Title: Pacrg (Parkin coregulated gene protein homolog) in Mus musculus

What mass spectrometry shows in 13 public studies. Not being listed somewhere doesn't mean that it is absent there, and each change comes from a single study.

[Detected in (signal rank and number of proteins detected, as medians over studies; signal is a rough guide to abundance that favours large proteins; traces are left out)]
• sperm [no. 360 of 4600 (2 studies, 310 to 410)]
• testis [no. 2600 of 5900 (3 studies, 1800 to 3400)]
• alveolar type 2 cells [no. 2200 of 3700 (1 study)]
• round spermatids [no. 3100 of 7000 (1 study)]
• lung [no. 4000 of 9400 (2 studies, 2800 to 5200)]
• astrocytes [no. 3400 of 6100 (1 study)]
• intestine [no. 5300 of 8000 (1 study)]
• forebrain [no. 5200 of 7600 (1 study)]

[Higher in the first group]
• sorted male germ cells from mouse testis; round spermatids vs late diplotene spermatocytes: 3.7-fold (n=3)

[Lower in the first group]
• sperm from the cauda epididymis of 8-week-old male mice; Tmem232 knockout vs wild type: 2.9-fold (n=3)
• testes of adult mice; Mov10l1 conditional knockout vs littermate control: 4.4-fold (n=5)